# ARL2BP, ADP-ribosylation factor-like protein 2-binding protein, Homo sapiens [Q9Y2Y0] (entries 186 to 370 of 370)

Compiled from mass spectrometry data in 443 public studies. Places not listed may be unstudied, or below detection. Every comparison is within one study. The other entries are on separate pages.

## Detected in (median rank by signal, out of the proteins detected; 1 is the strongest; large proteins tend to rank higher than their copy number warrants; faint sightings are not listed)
- granulosa cells: rank 3200 of 4600 (1 study)
- LGG275 astrocytoma cells: rank 3500 of 5300 (1 study)
- articular chondrocytes: rank 4000 of 7200 (1 study)
- HEK293 Flp-In cells: rank 4400 of 8400 (1 study)
- dermal microvascular endothelial cells: rank 3900 of 6700 (2 studies, 3200 to 4600)
- SNU-C5 cells (Homo sapiens with Escherichia coli): rank 4600 of 9100 (1 study)
- THP-1 cells: rank 3800 of 6100 (3 studies, 3700 to 4100)
- SNU-C5 cells: rank 4300 of 8000 (1 study)
- SK-MEL-28 cells: rank 5000 of 11000 (1 study)
- iPSC-derived astrocytes (Homo sapiens with JC polyomavirus): rank 4200 of 7600 (1 study)
- iPSC-derived neural cells: rank 4400 of 8300 (1 study)
- Ewing sarcoma xenograft tumors (Homo sapiens with Mus musculus): rank 3600 of 5600 (1 study)
- SK-OV-3 cells: rank 3400 of 4900 (1 study)
- MD55A3 cells: rank 4300 of 7700 (1 study)
- HT-1080 cells: rank 4500 of 8200 (3 studies, 2900 to 4800)
- lung: rank 4600 of 8800 (3 studies, 4000 to 6000)
- cardiac organoids: rank 4000 of 6600 (1 study)
- fibroblasts: rank 3700 of 5700 (2 studies, 2900 to 4500)
- RS4;11 cells: rank 3800 of 5800 (1 study)
- 293T cells: rank 4300 of 7600 (1 study)
- Calu-3 cells (Homo sapiens with Severe acute respiratory syndrome coronavirus 2): rank 4300 of 7500 (2 studies, 3600 to 5000)
- 293T cells (Homo sapiens with Severe acute respiratory syndrome coronavirus 2): rank 4300 of 7600 (1 study)
- OCI-Ly1 cells: rank 4400 of 7900 (1 study)
- A549 cells (Homo sapiens with Simian adenovirus Y25 with Severe acute respiratory syndrome coronavirus 2): rank 4000 of 6400 (1 study)
- medulloblastoma tumor: rank 4600 of 8300 (1 study)
- bone marrow mesenchymal stem cells: rank 4200 of 7100 (1 study)
- ovarian clear cell carcinoma cells: rank 3900 of 6100 (1 study)
- testis: rank 3800 of 5700 (1 study)
- cultured cancer cells: rank 4600 of 8300 (1 study)
- 1321N1 cells: rank 5300 of 11000 (1 study)
- kidney tubular epithelial cells: rank 4900 of 9200 (1 study)
- A2780 cells: rank 4500 of 7600 (2 studies, 4100 to 4900)
- giant cell tumor of bone cells: rank 4400 of 7000 (1 study)
- BT-549 cells: rank 4400 of 7200 (2 studies, 4200 to 4600)
- Kasumi-1 cells: rank 4000 of 5900 (1 study)
- NCI-H23 cells: rank 4100 of 6100 (2 studies, 2300 to 5900)
- A-498 cells: rank 4500 of 7400 (1 study)
- BJ-5ta cells: rank 4200 of 6400 (1 study)
- cultured breast cell line: rank 4400 of 6900 (1 study)
- 1BR3-hTERT cells: rank 4600 of 7400 (1 study)
- GP2d cells: rank 4200 of 6200 (1 study)
- MCF-7 cells: rank 4700 of 7800 (7 studies, 3900 to 5500)
- liver metastasis: rank 4500 of 7000 (1 study)
- osteosarcoma cells: rank 4500 of 7100 (1 study)
- U-937 cells: rank 4200 of 6100 (4 studies, 2500 to 4700)
- iPSC-derived retinal pigment epithelium: rank 4700 of 7600 (1 study)
- NB4 cells: rank 4200 of 6000 (1 study)
- melanoma cells: rank 4600 of 7400 (1 study)
- induced pluripotent stem cells: rank 4800 of 8000 (4 studies, 3700 to 6300)
- enteroids: rank 4300 of 6300 (1 study)
- 2-cell embryo: rank 4300 of 6100 (1 study)
- Caco-2 cells: rank 4600 of 7100 (2 studies, 4400 to 4800)
- choroid plexus organoids: rank 4300 of 6300 (1 study)
- Ewing sarcoma cells: rank 4700 of 7300 (1 study)
- GSC456 glioblastoma stem cells: rank 4600 of 7000 (1 study)
- LS180 cells: rank 5700 of 11000 (1 study)
- SW1463 cells: rank 5100 of 8600 (1 study)
- MDA-MB-231 cells: rank 5300 of 9300 (4 studies, 4900 to 5600)
- LM2 cells: rank 4800 of 7400 (1 study)
- colon goblet cells: rank 4600 of 6800 (1 study)
- MEL202 R625G-DEG cells: rank 4900 of 7900 (1 study)
- Huh7 cells: rank 4900 of 7600 (5 studies, 2800 to 7200)
- OVCAR-8 cells: rank 4600 of 6600 (1 study)
- osteoblasts: rank 4700 of 7100 (1 study)
- MDA-MB-468 cells: rank 5800 of 11000 (1 study)
- ovarian tumor: rank 5300 of 8900 (1 study)
- JJN-3 cells: rank 5200 of 8400 (1 study)
- MEG-01 cells: rank 4900 of 7400 (1 study)
- NCI-H1568 cells: rank 4900 of 7200 (1 study)
- pancreatic tumor: rank 5200 of 8200 (2 studies, 5200 to 5300)
- prostate cancer cells: rank 5300 of 8400 (2 studies, 4300 to 6300)
- hippocampal graft (Homo sapiens with Mus musculus): rank 5100 of 7600 (1 study)
- Huh7 cells (Homo sapiens with Severe acute respiratory syndrome coronavirus 2): rank 5100 of 7600 (1 study)
- colorectal tumor: rank 6300 of 10000 (1 study)
- iPSC-derived macrophages: rank 6300 of 9100 (1 study)

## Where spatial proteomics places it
- cytosol: U2OS cells, NCI-H2009 cells, Flp-In 293 cells, HEK293 cells, iNeurons, A549 cells

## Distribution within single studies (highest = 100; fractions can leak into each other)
- pleura cancer cell lines 100, kidney cancer cell lines 88, biliary tract cancer cell lines 80, soft tissue cancer cell lines 74, down to upper aerodigestive tract cancer cell lines 27
- CAL-51 cells 100, HCC38 cells 90, MDA-MB-157 cells 85, HCC1143 cells 62, down to HCC1419 cells 44
- HCC1937 cells 100, SUM185PE cells 62, MDA-MB-453 cells 45, BT-549 cells 45, down to HCC2157 cells 24
- RKO cells 100, induced pluripotent stem cells 7, HT-29 cells 6
- LC4-1 cells 100, MOLT-14 cells 97, Jurkat cells 87, MHH-CALL-2 cells 83, down to CCRF-SB cells 35
- CAL-33 cells 100, Jurkat cells 92, HEK293T cells 73, SK-N-AS cells 40
- HLE cells 100, SNU-387 cells 94, HepG2 cells 54, SNU-182 cells 54, down to Hep3B cells 4
- NCI-H2030 cells 100, Jurkat cells 47, A431 cells 44, NCI-H1975 cells 36, down to MCF7 cells 13
- Panc 10.05 cells 100, SW1990 cells 38, MIA PaCa-2 cells 31, PANC-1 cells 17, down to AsPC-1 cells 4
- HLE cells 100, SNU-387 cells 93, PH5CM-LTb1 cells 62, HepG2 cells 55, down to Hep3B cells 4
- fractions of neural stem cells: cytosol 100, whole 87, nucleus 22
- MOLM-16 cells 100, K562 cells 59, NOMO-1 cells 30
- fractions of HEK293T cells: whole 100, microsomes 61, REEP5-positive ER membrane vesicles 28

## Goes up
- 22Rv1 prostate cancer cells vs benign RWPE-1 cells, both in MEM [human 22Rv1 prostate cancer cells vs human RWPE-1 benign prostate epithelial cells]: 1.7x (n=3)
- cisplatin vs dimethylformamide vehicle [human A549 lung carcinoma cells]: 2x (n=5)
- adrenocortical tumour vs normal adrenal tissue [adrenal gland tissue from children]: 1.6x (n=32)
- cortical organoids (IDMA medium) vs undifferentiated iPSCs [10-week cortical organoids differentiated from human induced pluripotent stem cells vs human induced pluripotent stem cells (UCLiOO017-A-1 line)]: 2x (n=3)
- embryoid bodies vs iPSCs [embryoid bodies differentiated from human hi12 iPSCs vs human hi12 induced pluripotent stem cells]: 1.7x (n=3)
- embryoid body differentiation vs undifferentiated stem cells [embryoid bodies differentiated from human H9 embryonic stem cells vs human H9 embryonic stem cells]: 1.6x (n=3)
- gefitinib-resistant HCC827/GR vs parental HCC827 [human HCC827 lung adenocarcinoma cells]: 1.6x (n=3)
- heat shock vs control [crude chromatin fraction of human HEK293 cells]: 6.3x (n=3)
- heat shock followed by recovery vs control [crude chromatin fraction of human HEK293 cells]: 5.3x (n=3)
- ATP5MG-tFT expression vs no fusion protein [human HEK293 Flp-In T-REx cells]: quantified only in ATP5MG-tFT (n=4)
- 10-fold excess cysteine vs complete medium (24 h) [human HEK293T cells]: 1.5x (n=4)
- HNF4A DNA-binding domain deletion vs wild type, at day 9 [hepatic progenitor cells (day 9 of differentiation) derived from human embryonic stem cells]: 1.7x (n=4)
- Ngn2-induced neurons (18 days) vs hiPSCs [human hiPSC-derived Ngn2-induced neurons vs human hiPSCs]: 4.2x (n=2)
- differentiation time point 10 vs time point 1 [human iPSC-derived NGN2-induced glutamatergic neurons]: 4x (n=2)
- day 1 vs day 0 of neuronal differentiation [H9 human embryonic stem cells differentiating into induced neurons by NGN2 induction]: 1.9x (n=2)
- day 2 vs day 0 of neuronal differentiation [H9 human embryonic stem cells differentiating into induced neurons by NGN2 induction]: 3.1x (n=2)
- day 4 vs day 0 of neuronal differentiation [H9 human embryonic stem cells differentiating into induced neurons by NGN2 induction]: 4.4x (n=2)
- day 6 vs day 0 of neuronal differentiation [H9 human embryonic stem cells differentiating into induced neurons by NGN2 induction]: 3.8x (n=2); this study has 3 more such comparisons
- day 17 of differentiation vs day 0 [human induced pluripotent stem cells differentiated into keratinocytes in culture]: 1.6x (n=5)
- day 3 of neuronal differentiation vs undifferentiated iPSCs [human KOLF2.1J iPSCs differentiated into neurons in culture]: 2.3x (n=5)
- day 10 of neuronal differentiation vs undifferentiated iPSCs [human KOLF2.1J iPSCs differentiated into neurons in culture]: 2.6x (n=5)
- day 14 of neuronal differentiation vs undifferentiated iPSCs [human KOLF2.1J iPSCs differentiated into neurons in culture]: 2.7x (n=5)
- day 21 of neuronal differentiation vs undifferentiated iPSCs [human KOLF2.1J iPSCs differentiated into neurons in culture]: 2.1x (n=5)
- day 28 of neuronal differentiation vs undifferentiated iPSCs [human KOLF2.1J iPSCs differentiated into neurons in culture]: 1.6x (n=5)
- chronic BRAF-inhibitor resistant vs parental, both DMSO-treated [human K029A melanoma cells]: 1.9x (n=3)
- day 34 vs day 22 of differentiation [kidney organoids differentiated from human induced pluripotent stem cells]: 1.7x (n=3)
- MALAT1 knockdown vs negative control [human LM3 hepatocellular carcinoma cells]: quantified only in MALAT1 knockdown (n=3)
- LNCaP prostate cancer cells vs benign RWPE-1 cells, both in MEM [human LNCaP prostate cancer cells vs human RWPE-1 benign prostate epithelial cells]: 2x (n=3)
- tamoxifen-resistant (TAMR) cells with 4-hydroxytamoxifen vs parental cells in normal medium [human MCF7 breast cancer cells]: 2x (n=3)
- formalin-fixed paraffin-embedded vs fresh frozen preservation [WHO grade I meningioma tumour tissue from patients]: 1.9x (n=8)
- doxycycline-induced EWSR1-FLI1 knockdown vs untreated [human MHH-ES-1 Ewing sarcoma cells with doxycycline-inducible EWSR1-FLI1 shRNA]: 1.7x (n=3)
- M1 polarization (LPS + IFN-gamma) vs M2 polarization (IL-4 + IL-13) [in vitro polarized macrophages derived from blood monocytes of healthy donors]: quantified only in M1 macrophages (n=3)
- EZH2 inhibitor vs DMSO [human OCI-Ly7 diffuse large B cell lymphoma cells]: 1.6x (n=4)
- 5 uM brequinar (7 days) vs DMSO [human PaTu-8902 pancreatic cancer cells]: 1.9x (n=3)
- 48 h after enzymatic dissociation vs undissociated monolayer [human induced pluripotent stem cell-derived retinal pigment epithelium monolayers]: 1.3x (n=3)
- palbociclib alone (enlarged) vs palbociclib plus Torin1 for 6 days [human RPE1 cells arrested in G1 with palbociclib]: 1.6x (n=3)
- CTCF degradation by IAA (24 h) vs untreated [human SEM B-cell acute lymphoblastic leukemia cells carrying an auxin-inducible degron on CTCF]: 1.3x (n=3)
- 10 µM TBBPS vs DMSO (8 days) [in vitro differentiated human SGBS adipocytes]: 1.8x (n=4)
- differentiated vs undifferentiated, wild type [human SH-SY5Y neuroblastoma cells]: 1.9x (n=3)
- DOT1L inhibitor plus EZH2 inhibitor vs DMSO [human SU-DHL-6 diffuse large B cell lymphoma cells]: 1.6x (n=4)
- SW620 vs SW480 cells [human SW620 colorectal adenocarcinoma cells vs human SW480 colorectal adenocarcinoma cells]: 1.8x (n=3)
- DON plus prostratin vs untreated [human U1 promonocytic cells latently infected with HIV-1]: 1.3x (n=3)
- temozolomide for 6 days vs untreated [human U251 glioblastoma cells under continuous temozolomide treatment]: 1.6x (n=5)
- 32 °C vs 37 °C in non-silencing control cells [human U-2 OS osteosarcoma cells]: 1.6x (n=4)

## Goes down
- CR-1-31-B (10 nM, 36 h) vs DMSO [human A375 melanoma cells]: 2.4x (n=4)
- CR-1-31-B (10 nM, 36 h) vs DMSO [BRAF-inhibitor-resistant human A375R melanoma cells selected with PLX4032]: 1.8x (n=4)
- prototypic OROV BeAn infection vs mock [brain organoids derived from human induced pluripotent stem cells]: 1.6x (n=3)
- triple-negative breast tumor vs matched adjacent non-tumor tissue [surgically resected breast tissue from patients with triple-negative breast cancer]: 1.6x (n=9)
- STM METTL3 inhibitor vs DMSO [cultured human cells]: 1.4x (n=4)
- conversion into adipocyte-like cells vs non-converted fibroblasts [normal human dermal fibroblasts cultured in vitro]: 2.6x (n=6)
- 14 days of differentiation (PBS) vs undifferentiated [human neural stem cells differentiated in culture for 14 days vs human neural stem cells in culture]: 1.7x (n=3)
- 60 days of differentiation vs undifferentiated stem cells [human neocortex-derived neuroepithelial stem cell cultures]: 2.3x (n=3)
- 90 days of differentiation vs undifferentiated stem cells [human neocortex-derived neuroepithelial stem cell cultures]: 2x (n=3)
- 120 days of differentiation vs undifferentiated stem cells [human neocortex-derived neuroepithelial stem cell cultures]: 1.7x (n=2)
- ATP5F1B knockout vs wild type [human HEK293 cells]: 1.8x (n=3)
- hypoxia (1% O2, 1 week) vs normoxia (21% O2) [human HEK293 wild-type cells]: 1.6x (n=3)
- 14 days on 2D polystyrene vs day 0 [CD34-positive hematopoietic stem cells from mobilized peripheral blood of healthy donors, expanded in vitro]: 1.7x (n=4)
- 14 days on 3D PDMS scaffolds vs day 0 [CD34-positive hematopoietic stem cells from mobilized peripheral blood of healthy donors, expanded in vitro]: 1.7x (n=4)
- PRMT6 knockout vs none, both in JMJD5 knockout cells [human HepG2 cells]: 1.5x (n=3)
- iPSC 201B7 vs parental dermal fibroblasts [human induced pluripotent stem cells 201B7 vs human dermal fibroblasts HDF1388 in culture]: 5.1x (n=3)
- day 17 of differentiation vs day 0 iPSCs [human Ff-I01 iPSCs differentiated into hepatocyte-like cells in 2D culture]: 2.1x (n=2)
- basal-out suspension culture vs Matrigel culture, both in differentiation medium for 6 days [human jejunal enteroids derived from adult stem cells]: 3.6x (n=4)
- apical-out suspension culture vs Matrigel culture, both in differentiation medium for 6 days [human jejunal enteroids derived from adult stem cells]: 1.7x (n=4)
- differentiation day 4 (96 h) vs proliferating myoblasts (day -1) [immortalized human KM155C25 skeletal muscle satellite cells]: 1.3x (n=3)
- 10 nM R1881 vs ethanol vehicle [human LNCaP cells grown in charcoal-stripped serum medium]: 1.6x (n=3)
- TGF-β1 vs untreated [human LX-2 hepatic stellate cell line lysates]: 1.6x (n=6)
- CD44 siRNA knockdown vs control [human MDA-MB-468 breast cancer cells]: 1.4x (n=3)
- WEHI-092 (10 µM, 24 h) vs DMSO [human MiaPaCa-2 pancreatic cancer cells]: 1.6x (n=5)
- day 10 vs day 1 of differentiation, with IGF1 [primary human myotubes differentiated in culture from skeletal muscle myoblasts in serum-free medium]: 2.3x (n=4)
- radioresistant OE33R vs parental radiosensitive OE33P [human OE33 oesophageal adenocarcinoma cells]: 2.1x (n=4)
- day 59 duct-like organoids vs day 13 pancreatic progenitors [pancreatic cells differentiated in vitro from human embryonic stem cell line HUES8]: 1.6x (n=3)
- retinoic acid in 10% FBS for 6 days vs undifferentiated [human SH-SY5Y neuroblastoma cells]: 1.8x (n=3)
- MZ1-resistant vs parental [human SUM159 breast cancer cells]: 2.3x (n=4)
- Semliki Forest virus infection vs mock [human THP-1 cells]: 1.5x (n=4)
- MVA infection (12 h) vs mock-infected (12 h) [PMA-differentiated human THP-1 macrophages]: 1.8x (n=2)
- MVA infection with cytosine arabinoside (12 h) vs mock-infected (12 h) [PMA-differentiated human THP-1 macrophages]: 1.7x (n=2)
- reconditioning with whole blood vs decellularized [tissue-engineered human veins]: 1.6x (n=15)

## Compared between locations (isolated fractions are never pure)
- nucleus vs cytosol, resting cells [Homo sapiens CD4+ T cells]: 10x lower (n=3)
- membrane/organelle fraction vs cytosol, resting cells [Homo sapiens CD4+ T cells]: 4.9x lower (n=3)
- foreskin fibroblasts vs H9 embryonic stem cells [Homo sapiens]: 1.5x higher (n=3)
- foreskin fibroblasts vs HS980 embryonic stem cells [Homo sapiens]: 1.5x higher (n=3)
- microsomes vs cell lysate [human HEK293T cells expressing cleavable epitope-tagged REEP5]: 1.7x lower (n=3)
- HepG2 cells vs PH5CH hepatocytes [Homo sapiens]: 1.8x higher (n=3)
- HLE cells vs PH5CH hepatocytes [Homo sapiens]: 2.9x higher (n=3)
- hiPS cells vs HEK293 cells, both carrying inducible KRAB-dCas9 [Homo sapiens]: 9x lower (n=3)
- nucleus vs whole cell input [human neural stem cells]: 3.7x lower (n=4)
- nucleus vs cytosol [human neural stem cells]: 4.5x lower (n=4)
- PC3 vs 22RV1 cells, both vehicle controls in full medium [Homo sapiens]: 3.1x lower (n=2)
- RKO cells vs iPSCs [Homo sapiens]: 14x higher (n=3)

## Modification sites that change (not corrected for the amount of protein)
- S153 phosphorylation (Q9Y2Y0): 30 min anti-IgM stimulation vs unstimulated, both with DMSO solvent [human BL-2 Burkitt lymphoma cells]: 1.8x higher (n=2)
- S153 phosphorylation (Q9Y2Y0): VEGFA (15 min) vs untreated [human coronary artery endothelial cells in culture]: quantified only in VEGFA 15 min (n=4)
- S153 phosphorylation (Q9Y2Y0): USP7 inhibitor (2 h) vs untreated [human retinal pigment epithelial cells]: 1.6x lower (n=3)
- S153 phosphorylation (Q9Y2Y0): USP7 inhibitor (4 h) vs untreated [human retinal pigment epithelial cells]: 1.4x lower (n=2)
- S153 phosphorylation (Q9Y2Y0): okadaic acid vs untreated [human retinal pigment epithelial cells]: 1.5x higher (n=3)
- S153 phosphorylation (Q9Y2Y0): DYRK1B-SFB overexpression (doxycycline, 36 h) vs DYRK1B control line [human RPE1 epithelial cells]: 1.5x higher (n=2)
- S157 phosphorylation (Q9Y2Y0): 30 min anti-IgM stimulation vs unstimulated, both with DMSO solvent [human BL-2 Burkitt lymphoma cells]: 1.7x higher (n=2)